== A0A0D9SB94, High mobility group protein B1 in Chlorocebus sabaeus ==

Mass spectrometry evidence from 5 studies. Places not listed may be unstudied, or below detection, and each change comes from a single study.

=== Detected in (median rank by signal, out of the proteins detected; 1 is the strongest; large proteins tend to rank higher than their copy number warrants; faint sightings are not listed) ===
  COS-7 cells — rank 130 of 7900 (1 study)
  Vero E6 cells (Chlorocebus sabaeus with Severe acute respiratory syndrome coronavirus 2) — rank 250 of 4300 (4 studies, 84 to 1300)
  Vero E6 cells — rank 960 of 5100 (2 studies, 160 to 1800)